## NP_001231372.1 – NSFL1 cofactor p47, Sus scrofa

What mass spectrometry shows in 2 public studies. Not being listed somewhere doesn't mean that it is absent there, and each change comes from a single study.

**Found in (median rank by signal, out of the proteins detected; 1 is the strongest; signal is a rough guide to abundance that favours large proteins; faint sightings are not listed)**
- heart [#670 of 1700 (1 study)]
- skeletal muscle [#790 of 2100 (1 study)]
- triceps brachii muscle [#630 of 950 (1 study)]